Proteins of the crude synaptosomal (P2) membrane fraction from wild-type mouse hippocampus (rows 1–239 of 2870)

Hippocampi from wild-type mice given placebo were homogenized in sucrose buffer, and the crude membrane pellet (P2) was collected by differential centrifugation. This fraction is enriched in synaptosomes, mitochondria and myelin membranes. Proteins were identified and quantified by data-independent label-free mass spectrometry.

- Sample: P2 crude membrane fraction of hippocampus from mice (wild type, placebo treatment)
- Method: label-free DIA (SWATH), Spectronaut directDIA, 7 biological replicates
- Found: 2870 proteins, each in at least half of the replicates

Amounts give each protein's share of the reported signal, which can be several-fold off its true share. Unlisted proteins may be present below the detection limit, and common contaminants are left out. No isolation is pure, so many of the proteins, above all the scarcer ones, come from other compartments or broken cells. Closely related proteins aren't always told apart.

| Symbol | Description | Amount (%) | Usual location |
| --- | --- | --- | --- |
| Actg1/Actc1/Actg2/… | Actin, cytoplasmic 2 | 2.5 | cytoplasm and cytoskeleton |
| Atp5f1a | ATP synthase F(1) complex subunit alpha, mitochondrial | 2.3 | mitochondrion and cell membrane |
| Atp5f1b | ATP synthase F(1) complex catalytic subunit beta, mitochondrial | 1.5 | mitochondrion |
| Camk2a | Calcium/calmodulin-dependent protein kinase type II subunit alpha | 1.4 | cytoplasm and synapse |
| Slc25a4 | ADP/ATP translocase 1 | 1.3 | mitochondrion and membrane |
| Mbp | Myelin basic protein | 1.2 | myelin membrane and cytoplasm |
| Pkm | Pyruvate kinase PKM | 1.1 | cytoplasm and nucleus |
| Atp1b1 | Sodium/potassium-transporting ATPase subunit beta-1 | 1.1 | cell membrane and apical cell membrane |
| Atp1a3 | Sodium/potassium-transporting ATPase subunit alpha-3 | 1.1 | cell membrane |
| Vdac1 | Non-selective voltage-gated ion channel VDAC1 | 1 | mitochondrion and cell membrane |
| Tuba1a/Tuba3a/Tuba4a | Tubulin alpha-1A chain | 1 | cytoplasm and cytoskeleton |
| Mdh2 | Malate dehydrogenase, mitochondrial | 0.98 | mitochondrion |
| Dpysl2 | Dihydropyrimidinase-related protein 2 | 0.96 | cytoplasm and cytosol |
| Gapdh | Glyceraldehyde-3-phosphate dehydrogenase | 0.83 | cytoplasm and cytosol |
| Nsf | Vesicle-fusing ATPase | 0.75 | cytoplasm |
| Plp1 | Myelin proteolipid protein | 0.74 | cell membrane and myelin membrane |
| Got2 | Aspartate aminotransferase, mitochondrial | 0.72 | mitochondrion and cell membrane |
| Slc25a5 | ADP/ATP translocase 2 | 0.72 | mitochondrion and membrane |
| Stxbp1 | Syntaxin-binding protein 1 | 0.69 | cytoplasm and cytosol |
| Hk1 | Hexokinase-1 | 0.67 | mitochondrion and cytoplasm |
| Tubb4b | Tubulin beta-4B chain | 0.66 | cytoplasm and cytoskeleton |
| Ckb | Creatine kinase B-type | 0.63 | cytoplasm and cytosol |
| Thy1 | Thy-1 membrane glycoprotein | 0.6 | cell membrane |
| Atp5po | ATP synthase peripheral stalk subunit OSCP, mitochondrial | 0.6 | mitochondrion |
| Rab6b | Ras-related protein Rab-6B | 0.57 | Golgi and endoplasmic reticulum |
| Hspa8 | Heat shock cognate 71 kDa protein | 0.57 | cytoplasm and melanosome |
| Tuba4a | Tubulin alpha-4A chain | 0.56 | cytoplasm and cytoskeleton |
| Cs | Citrate synthase, mitochondrial | 0.54 | mitochondrion |
| Aco2 | Aconitate hydratase, mitochondrial | 0.52 | mitochondrion |
| Cnp | 2',3'-cyclic-nucleotide 3'-phosphodiesterase | 0.51 | membrane and melanosome |
| Slc25a3 | Solute carrier family 25 member 3 | 0.51 | mitochondrion |
| Gnao1 | Guanine nucleotide-binding protein G(o) subunit alpha | 0.49 | cell membrane and membrane |
| Atp1a1 | Sodium/potassium-transporting ATPase subunit alpha-1 | 0.47 | cell membrane and basolateral cell membrane |
| Syt1 | Synaptotagmin-1 | 0.42 | cytoplasmic vesicle and secretory vesicle membrane |
| Ywhaz | 14-3-3 protein zeta/delta | 0.41 | cytoplasm and melanosome |
| Atp1a2 | Sodium/potassium-transporting ATPase subunit alpha-2 | 0.41 | membrane and cell membrane |
| Syn1 | Synapsin-1 | 0.4 | synapse and Golgi |
| Syn2 | Synapsin-2 | 0.4 | synapse |
| Glul | Glutamine synthetase | 0.38 | cytoplasm and cytosol |
| Ckmt1 | Creatine kinase U-type, mitochondrial | 0.37 | mitochondrion |
| Cox4i1 | Cytochrome c oxidase subunit 4 isoform 1, mitochondrial | 0.37 | mitochondrion |
| Atp6v0a1 | V-type proton ATPase 116 kDa subunit a 1 | 0.37 | cytoplasmic vesicle and clathrin-coated vesicle membrane |
| Aldoa | Fructose-bisphosphate aldolase A | 0.36 | cytoplasm and myofibril |
| Pdhb | Pyruvate dehydrogenase E1 component subunit beta, mitochondrial | 0.36 | mitochondrion |
| Pdha1 | Pyruvate dehydrogenase E1 component subunit alpha, somatic form, mitochondrial | 0.35 | mitochondrion |
| Idh3a | Isocitrate dehydrogenase [NAD] subunit alpha, mitochondrial | 0.34 | mitochondrion |
| Tubb2a | Tubulin beta-2A chain | 0.33 | cytoplasm and cytoskeleton |
| Ppp3ca | Protein phosphatase 3 catalytic subunit alpha | 0.33 | cytoplasm and cell membrane |
| Ppia | Peptidyl-prolyl cis-trans isomerase A | 0.32 | cytoplasm and secreted |
| Rac1/Rac2 | Ras-related C3 botulinum toxin substrate 1 | 0.31 | cell membrane and melanosome |
| Stx1b | Syntaxin-1B | 0.31 | membrane |
| Mdh1 | Malate dehydrogenase, cytoplasmic | 0.31 | cytoplasm and cytosol |
| Atp6v1e1 | V-type proton ATPase subunit E 1 | 0.3 | apical cell membrane and cytoplasmic vesicle |
| Mtco2 | Cytochrome c oxidase subunit 2 | 0.3 | mitochondrion |
| Slc25a12 | Electrogenic aspartate/glutamate antiporter SLC25A12, mitochondrial | 0.3 | mitochondrion |
| Atp6v0d1 | V-type proton ATPase subunit d 1 | 0.3 | membrane and lysosome |
| Cntn1 | Contactin-1 | 0.3 | cell membrane |
| Atp5f1c | ATP synthase F(1) complex subunit gamma, mitochondrial | 0.3 | mitochondrion |
| Atp6v1a | V-type proton ATPase catalytic subunit A | 0.29 | cytoplasm and cytosol |
| Prdx5 | Peroxiredoxin-5, mitochondrial | 0.29 | mitochondrion and cytoplasm |
| Cox5b | Cytochrome c oxidase subunit 5B, mitochondrial | 0.28 | mitochondrion |
| Cycs | Cytochrome c, somatic | 0.28 | mitochondrion |
| Uqcrc1 | Cytochrome b-c1 complex subunit 1, mitochondrial | 0.27 | mitochondrion |
| Dnm2 | Dynamin-2 | 0.27 | cytoplasm and cytoskeleton |
| Slc25a11 | Mitochondrial 2-oxoglutarate/malate carrier protein | 0.26 | mitochondrion |
| Syngr1 | Synaptogyrin-1 | 0.26 | cytoplasmic vesicle and secretory vesicle |
| Vps11 | Vacuolar protein sorting-associated protein 11 homolog | 0.26 | late endosome membrane and lysosome |
| Ndufs1 | NADH-ubiquinone oxidoreductase 75 kDa subunit, mitochondrial | 0.26 | mitochondrion |
| Gpm6a | Neuronal membrane glycoprotein M6-a | 0.25 | cell membrane and cell projection |
| Eno1 | Alpha-enolase | 0.25 | cytoplasm and cell membrane |
| Cltc | Clathrin heavy chain 1 | 0.25 | cytoplasmic vesicle membrane and membrane |
| Cfl1 | Cofilin-1 | 0.25 | nucleus and cytoplasm |
| Atp6v1b2 | V-type proton ATPase subunit B, brain isoform | 0.25 | apical cell membrane and melanosome |
| Syp | Synaptophysin | 0.24 | cytoplasmic vesicle and secretory vesicle |
| Calm3/Calm2/Calm1/… | Calmodulin-3 | 0.24 | cytoplasm and cytoskeleton |
| Snap25 | Synaptosomal-associated protein 25 | 0.24 | cytoplasm and perinuclear region |
| Dld | Dihydrolipoyl dehydrogenase, mitochondrial | 0.24 | mitochondrion and nucleus |
| Pgk1 | Phosphoglycerate kinase 1 | 0.24 | cytoplasm and cytosol |
| Dnm1 | Dynamin-1 | 0.22 | cell membrane and membrane |
| Septin5 | Septin-5 | 0.21 | cytoplasm and cytoskeleton |
| Ldhb | L-lactate dehydrogenase B chain | 0.21 | cytoplasm and mitochondrion |
| Glud1 | Glutamate dehydrogenase 1, mitochondrial | 0.21 | mitochondrion and endoplasmic reticulum |
| Syngr3 | Synaptogyrin-3 | 0.21 | cytoplasmic vesicle and secretory vesicle |
| Basp1 | Brain acid soluble protein 1 | 0.2 | cell membrane and cell projection |
| Atp5pb | ATP synthase peripheral stalk subunit b, mitochondrial | 0.2 | mitochondrion |
| Ldha | L-lactate dehydrogenase A chain | 0.2 | cytoplasm |
| Atp2b1 | Plasma membrane calcium-transporting ATPase 1 | 0.19 | cell membrane and basolateral cell membrane |
| Acat1 | Acetyl-CoA acetyltransferase, mitochondrial | 0.19 | mitochondrion |
| Slc6a11 | Sodium- and chloride-dependent GABA transporter 3 | 0.19 | cell membrane |
| Nptn | Neuroplastin | 0.19 | cell membrane and postsynaptic density |
| Mal2 | Protein MAL2 | 0.19 | cell membrane and apical cell membrane |
| Slc1a2 | Excitatory amino acid transporter 2 | 0.18 | cell membrane |
| Phb1 | Prohibitin 1 | 0.18 | mitochondrion and nucleus |
| Got1 | Aspartate aminotransferase, cytoplasmic | 0.18 | cytoplasm |
| Atp5pd | ATP synthase peripheral stalk subunit d, mitochondrial | 0.17 | mitochondrion |
| Tpi1 | Triosephosphate isomerase | 0.17 | cytoplasm |
| Vdac3 | Non-selective voltage-gated ion channel VDAC3 | 0.17 | mitochondrion and membrane |
| Sv2a | Synaptic vesicle glycoprotein 2A | 0.17 | presynapse and cytoplasmic vesicle |
| Ap2m1 | AP-2 complex subunit mu | 0.17 | cell membrane and membrane |
| Gpi | Glucose-6-phosphate isomerase | 0.17 | cytoplasm and secreted |
| Syt5 | Synaptotagmin-5 | 0.17 | cytoplasmic vesicle and secretory vesicle |
| Slc3a2 | Amino acid transporter heavy chain SLC3A2 | 0.17 | apical cell membrane and cell membrane |
| Mapt | Microtubule-associated protein tau | 0.17 | cytoplasm and cytosol |
| Sucla2 | Succinate--CoA ligase [ADP-forming] subunit beta, mitochondrial | 0.16 | mitochondrion |
| Hspd1 | 60 kDa heat shock protein, mitochondrial | 0.16 | mitochondrion |
| Eno2 | Gamma-enolase | 0.16 | cytoplasm and cell membrane |
| Hist1h2bp/H2bc12/H2bc4/… | Histone H2B type 1-P | 0.16 | nucleus and chromosome |
| Septin3 | Neuronal-specific septin-3 | 0.16 | cytoplasm and cytoskeleton |
| Prkcg | Protein kinase C gamma type | 0.16 | cytoplasm and perinuclear region |
| Idh3b | Isocitrate dehydrogenase | 0.16 |  |
| Ywhag | 14-3-3 protein gamma | 0.15 | cytoplasm and cytosol |
| Arpc4 | Actin-related protein 2/3 complex subunit 4 | 0.15 | cytoplasm and cytoskeleton |
| Slc25a13 | Electrogenic aspartate/glutamate antiporter SLC25A13, mitochondrial | 0.15 | mitochondrion |
| Cse1l | Exportin-2 | 0.15 | cytoplasm and nucleus |
| Atp1b2 | Sodium/potassium-transporting ATPase subunit beta-2 | 0.15 | cell membrane |
| Cadm2 | Cell adhesion molecule 2 | 0.15 | cell membrane and synapse |
| Mog | Myelin-oligodendrocyte glycoprotein | 0.15 | membrane |
| Cend1 | Cell cycle exit and neuronal differentiation protein 1 | 0.15 | membrane |
| Dlat | Dihydrolipoyllysine-residue acetyltransferase component of pyruvate dehydrogenase complex, mitochondrial | 0.14 | mitochondrion |
| Slc25a22 | Mitochondrial glutamate carrier 1 | 0.14 | mitochondrion |
| Ndufs3 | NADH dehydrogenase [ubiquinone] iron-sulfur protein 3, mitochondrial | 0.14 | mitochondrion |
| Ndufv1 | NADH dehydrogenase [ubiquinone] flavoprotein 1, mitochondrial | 0.14 | mitochondrion |
| Hsp90ab1 | Heat shock protein HSP 90-beta | 0.14 | cytoplasm and melanosome |
| Phb2 | Prohibitin-2 | 0.14 | mitochondrion and cytoplasm |
| Rab3a | Ras-related protein Rab-3A | 0.14 | cytoplasm and cytosol |
| Rmc1 | Regulator of MON1-CCZ1 complex | 0.14 | lysosome and late endosome membrane |
| Dhrs7b | Dehydrogenase/reductase SDR family member 7B | 0.14 | endoplasmic reticulum |
| Opcml | Opioid binding protein/cell adhesion molecule-like | 0.14 |  |
| Ncam1 | Neural cell adhesion molecule 1 | 0.13 | cell membrane |
| Slc1a3 | Excitatory amino acid transporter 1 | 0.13 | cell membrane |
| Syngap1 | Ras/Rap GTPase-activating protein SynGAP | 0.13 | membrane and synapse |
| Gnb1 | Guanine nucleotide-binding protein G(I)/G(S)/G(T) subunit beta-1 | 0.13 |  |
| Hspa9 | Stress-70 protein, mitochondrial | 0.13 | mitochondrion and nucleus |
| Camkv | CaM kinase-like vesicle-associated protein | 0.13 | cell membrane and cytoplasmic vesicle membrane |
| Idh3g | Isocitrate dehydrogenase [NAD] subunit gamma 1, mitochondrial | 0.13 | mitochondrion |
| Gpd2 | Glycerol-3-phosphate dehydrogenase, mitochondrial | 0.13 | mitochondrion |
| Uqcrc2 | Cytochrome b-c1 complex subunit 2, mitochondrial | 0.12 | mitochondrion |
| Ndufa10 | NADH dehydrogenase [ubiquinone] 1 alpha subcomplex subunit 10, mitochondrial | 0.12 | mitochondrion |
| Gpm6b | Neuronal membrane glycoprotein M6-b | 0.12 | membrane and cell membrane |
| Tubb5 | Tubulin beta-5 chain | 0.12 | cytoplasm and cytoskeleton |
| Rhoa/Rhoc | Transforming protein RhoA | 0.12 | cell membrane and cytoplasm |
| Sfxn3 | Sideroflexin-3 | 0.12 | mitochondrion |
| Dlst | Dihydrolipoyllysine-residue succinyltransferase component of 2-oxoglutarate dehydrogenase complex, mitochondrial | 0.12 | mitochondrion and nucleus |
| H4c1 | Histone H4 | 0.12 | nucleus and chromosome |
| Clip1 | CAP-Gly domain-containing linker protein 1 | 0.12 | cytoplasm and cytoskeleton |
| Uqcrfs1 | Cytochrome b-c1 complex subunit Rieske, mitochondrial | 0.12 | mitochondrion |
| Cox5a | Cytochrome c oxidase subunit 5A, mitochondrial | 0.12 | mitochondrion |
| Cpne6 | Copine-6 | 0.12 | cytoplasm and cell membrane |
| Ap2a2 | AP-2 complex subunit alpha-2 | 0.12 | cell membrane and membrane |
| Prdx6 | Peroxiredoxin-6 | 0.12 | cytoplasm and lysosome |
| Sdhb | Succinate dehydrogenase [ubiquinone] iron-sulfur subunit, mitochondrial | 0.12 | mitochondrion |
| Slc17a7 | Vesicular glutamate transporter 1 | 0.12 | cytoplasmic vesicle and secretory vesicle |
| Abat | 4-aminobutyrate aminotransferase, mitochondrial | 0.12 | mitochondrion |
| Map6 | Microtubule-associated protein 6 | 0.12 | cytoplasm and cytoskeleton |
| Crmp1 | Dihydropyrimidinase-related protein 1 | 0.12 | cytoplasm and cytoskeleton |
| Napg | Gamma-soluble NSF attachment protein | 0.12 | membrane and Golgi |
| Omg | Oligodendrocyte-myelin glycoprotein | 0.12 | cell membrane |
| Calr | Calreticulin | 0.12 | endoplasmic reticulum and cytoplasm |
| Ndrg2 | Protein NDRG2 | 0.12 | cytoplasm and perinuclear region |
| Ina | Alpha-internexin | 0.12 |  |
| Amph | Amphiphysin | 0.11 | cytoplasmic vesicle and secretory vesicle |
| Ywhae | 14-3-3 protein epsilon | 0.11 | nucleus and cytoplasm |
| Hspe1 | 10 kDa heat shock protein, mitochondrial | 0.11 | mitochondrion |
| Eef1a1 | Elongation factor 1-alpha 1 | 0.11 | cytoplasm and nucleus |
| Plpp3 | Phospholipid phosphatase 3 | 0.11 | cell membrane and basolateral cell membrane |
| Ap2a1 | AP-2 complex subunit alpha-1 | 0.11 | cell membrane and membrane |
| Atp5mf | ATP synthase F(0) complex subunit f, mitochondrial | 0.11 | mitochondrion |
| Ywhah | 14-3-3 protein eta | 0.11 | cytoplasm |
| Ap2b1 | AP-2 complex subunit beta | 0.11 | cell membrane and membrane |
| Birc6 | Dual E2 ubiquitin-conjugating enzyme/E3 ubiquitin-protein ligase BIRC6 | 0.11 | Golgi and endosome |
| Palm | Paralemmin-1 | 0.11 | cell membrane and cell projection |
| Ndufa13 | NADH dehydrogenase [ubiquinone] 1 alpha subcomplex subunit 13 | 0.11 | mitochondrion and nucleus |
| Sdhd | Succinate dehydrogenase [ubiquinone] cytochrome b small subunit, mitochondrial | 0.11 | mitochondrion |
| Rap1b | Ras-related protein Rap-1b | 0.11 | cell membrane and cytoplasm |
| Gls | Glutaminase kidney isoform, mitochondrial | 0.11 | mitochondrion and cytoplasm |
| Ppp2r1a | Serine/threonine-protein phosphatase 2A 65 kDa regulatory subunit A alpha isoform | 0.11 | cytoplasm and nucleus |
| Prdx1 | Peroxiredoxin-1 | 0.11 | cytoplasm |
| Igsf8 | Immunoglobulin superfamily member 8 | 0.11 | cell membrane |
| Acot7 | Cytosolic acyl coenzyme A thioester hydrolase | 0.1 | cytoplasm and cytosol |
| Clta | Clathrin light chain | 0.1 |  |
| Uqcrq | Cytochrome b-c1 complex subunit 8 | 0.1 | mitochondrion |
| Camk2b | Calcium/calmodulin-dependent protein kinase type II subunit beta | 0.1 | cytoplasm and cytoskeleton |
| Sh3gl2 | Endophilin-A1 | 0.1 | cytoplasm and membrane |
| Aldoc | Fructose-bisphosphate aldolase C | 0.1 |  |
| Grk2 | Beta-adrenergic receptor kinase 1 | 0.1 | cytoplasm and cell membrane |
| Arpc1a | Actin-related protein 2/3 complex subunit 1A | 0.1 | cytoplasm and cytoskeleton |
| Tkt | Transketolase | 0.1 |  |
| Rab11b/Rab11a | Ras-related protein Rab-11B | 0.1 | recycling endosome membrane and cytoplasmic vesicle |
| Gstm1 | Glutathione S-transferase Mu 1 | 0.1 | cytoplasm |
| Auh | Methylglutaconyl-CoA hydratase, mitochondrial | 0.1 | mitochondrion |
| Ndufv2 | NADH dehydrogenase [ubiquinone] flavoprotein 2, mitochondrial | 0.1 | mitochondrion |
| Rab7a | Ras-related protein Rab-7a | 0.098 | cytoplasmic vesicle and phagosome membrane |
| Mapk1 | Mitogen-activated protein kinase 1 | 0.097 | cytoplasm and cytoskeleton |
| Atp6v1c1 | V-type proton ATPase subunit C 1 | 0.096 | cytoplasmic vesicle and secretory vesicle |
| Arpc2 | Actin-related protein 2/3 complex subunit 2 | 0.096 | cytoplasm and cytoskeleton |
| Nipsnap1 | Protein NipSnap homolog 1 | 0.095 | mitochondrion |
| Bdh1 | D-beta-hydroxybutyrate dehydrogenase, mitochondrial | 0.095 | mitochondrion |
| Cyc1 | Cytochrome c1, heme protein, mitochondrial | 0.095 | mitochondrion |
| Hbb-b1/Hbb-b2 | Hemoglobin subunit beta-1 | 0.095 |  |
| Septin6 | Septin-6 | 0.095 | cytoplasm and cytoskeleton |
| Hsp90aa1 | Heat shock protein HSP 90-alpha | 0.094 | nucleus and cytoplasm |
| Ndufb11 | NADH dehydrogenase [ubiquinone] 1 beta subcomplex subunit 11, mitochondrial | 0.094 | mitochondrion |
| Sod2 | Superoxide dismutase [Mn], mitochondrial | 0.092 | mitochondrion |
| Gdi1 | Rab GDP dissociation inhibitor alpha | 0.092 | cytoplasm and Golgi |
| Sdha | Succinate dehydrogenase [ubiquinone] flavoprotein subunit, mitochondrial | 0.092 | mitochondrion |
| Uqcrb | Cytochrome b-c1 complex subunit 7 | 0.091 | mitochondrion |
| Ywhab | 14-3-3 protein beta/alpha | 0.091 | cytoplasm and melanosome |
| Slc8a2 | Sodium/calcium exchanger 2 | 0.091 | cell membrane and basolateral cell membrane |
| Mul1 | Mitochondrial ubiquitin ligase activator of NFKB 1 | 0.09 | mitochondrion and peroxisome |
| Vsnl1 | Visinin-like protein 1 | 0.089 |  |
| Pgam1 | Phosphoglycerate mutase 1 | 0.089 |  |
| Ndufa9 | NADH dehydrogenase [ubiquinone] 1 alpha subcomplex subunit 9, mitochondrial | 0.088 | mitochondrion |
| Hsp90b1 | Endoplasmin | 0.088 | endoplasmic reticulum and sarcoplasmic reticulum lumen |
| Ndufs4 | NADH dehydrogenase [ubiquinone] iron-sulfur protein 4, mitochondrial | 0.088 | mitochondrion |
| Slc4a4 | Electrogenic sodium bicarbonate cotransporter 1 | 0.087 | basolateral cell membrane and cell membrane |
| Uba52/Rps27a/Ubb/… | Ubiquitin-ribosomal protein eL40 fusion protein | 0.087 | cytoplasm and nucleus |
| Ap2s1 | AP-2 complex subunit sigma | 0.087 | cell membrane and membrane |
| Oxct1 | Succinyl-CoA:3-ketoacid coenzyme A transferase 1, mitochondrial | 0.087 | mitochondrion |
| Suclg1 | Succinate--CoA ligase [ADP/GDP-forming] subunit alpha, mitochondrial | 0.086 | mitochondrion |
| Grin1 | Glutamate receptor ionotropic, NMDA 1 | 0.086 | cell membrane and postsynaptic cell membrane |
| Annexin | Annexin A6 | 0.086 |  |
| Ndufb5 | NADH dehydrogenase [ubiquinone] 1 beta subcomplex subunit 5, mitochondrial | 0.086 | mitochondrion |
| Synj1 | Synaptojanin-1 | 0.085 | cytoplasm and perinuclear region |
| Prdx2 | Peroxiredoxin-2 | 0.085 | cytoplasm |
| Dpp6 | A-type potassium channel modulatory protein DPP6 | 0.085 | cell membrane |
| Uchl1 | Ubiquitin carboxyl-terminal hydrolase isozyme L1 | 0.084 | cytoplasm and endoplasmic reticulum |
| Pebp1 | Phosphatidylethanolamine-binding protein 1 | 0.084 | cytoplasm |
| Fh | Fumarate hydratase, mitochondrial | 0.084 | mitochondrion and cytoplasm |
| Actr2 | Actin-related protein 2 | 0.084 | cytoplasm and cytoskeleton |
| Napb | Beta-soluble NSF attachment protein | 0.084 | membrane |
| Pura | Transcriptional activator protein Pur-alpha | 0.083 | nucleus |
| Rab2a | Ras-related protein Rab-2A | 0.082 | endoplasmic reticulum and melanosome |
| Bsg | Basigin | 0.082 | cell membrane and photoreceptor inner segment |
| Cisd1 | CDGSH iron-sulfur domain-containing protein 1 | 0.082 | mitochondrion |
| Acot13 | Acyl-coenzyme A thioesterase 13 | 0.082 | cytoplasm and cytosol |
| Hadhb | Trifunctional enzyme subunit beta, mitochondrial | 0.081 | mitochondrion and endoplasmic reticulum |
| Lsamp | Limbic system-associated membrane protein | 0.079 | cell membrane |
| Ogdh | 2-oxoglutarate dehydrogenase complex component E1 | 0.079 | mitochondrion and nucleus |
| Sirpa | Tyrosine-protein phosphatase non-receptor type substrate 1 | 0.079 | membrane |

Mitochondrial energy proteins (ATP synthase subunits, ADP/ATP translocases, VDAC1, malate dehydrogenase) rank alongside synaptic proteins such as CaMKII alpha, synapsin-1 and -2, syntaxin-binding protein 1 and synaptotagmin-1, which is what a crude P2 fraction is expected to hold. Myelin basic protein, proteolipid protein and CNPase are also prominent, reflecting myelin membranes that co-sediment in this fraction.